Title: EGK_13297, Synaptojanin-1 in Macaca mulatta

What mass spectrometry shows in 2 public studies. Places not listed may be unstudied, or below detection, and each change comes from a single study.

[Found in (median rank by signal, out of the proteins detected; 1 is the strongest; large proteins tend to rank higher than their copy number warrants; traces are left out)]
  superior temporal gyrus	no. 500 of 6000 (1 study)
  hippocampus	no. 500 of 5800 (1 study)
  hypothalamus	no. 550 of 6100 (1 study)
  supramarginal gyrus	no. 590 of 6200 (1 study)
  frontal pole	no. 590 of 6000 (1 study)

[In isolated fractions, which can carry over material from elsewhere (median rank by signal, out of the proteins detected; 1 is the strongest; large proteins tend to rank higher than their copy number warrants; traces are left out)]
  prefrontal cortex, heat-stable fraction	no. 270 of 1200 (1 study)